**Tc00.1047053511815.40 – Guide RNA associated protein, GAP2 in Trypanosoma cruzi [Q4DJA1]**

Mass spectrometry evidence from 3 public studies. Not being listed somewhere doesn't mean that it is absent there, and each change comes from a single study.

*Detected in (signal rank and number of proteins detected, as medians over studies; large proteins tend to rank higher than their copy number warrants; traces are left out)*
- cultured cells; rank 430 of 2600 (2 studies, 380 to 480)
- amastigotes; rank 600 of 4700 (1 study)
- epimastigotes; rank 770 of 7500 (1 study)
- cultured cells (Trypanosoma cruzi with Rattus norvegicus); rank 610 of 3100 (1 study)
- trypomastigotes; rank 1500 of 3400 (1 study)
- cultured cells; rank 1100 of 1900 (1 study)

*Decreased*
- metacyclic trypomastigotes vs epimastigotes — Trypanosoma cruzi Sylvio X10 metacyclic trypomastigotes purified from culture vs Trypanosoma cruzi Sylvio X10 epimastigotes from axenic culture — 2.8-fold (n=4)
- amastigotes vs epimastigotes — Trypanosoma cruzi Sylvio X10 amastigotes purified from infected H9-C2 cardiomyocyte cultures vs Trypanosoma cruzi Sylvio X10 epimastigotes from axenic culture — 1.5-fold (n=4)
- cell-derived trypomastigotes vs epimastigotes — Trypanosoma cruzi Sylvio X10 cell culture-derived trypomastigotes from infected H9-C2 cardiomyocyte cultures vs Trypanosoma cruzi Sylvio X10 epimastigotes from axenic culture — 2.1-fold (n=4)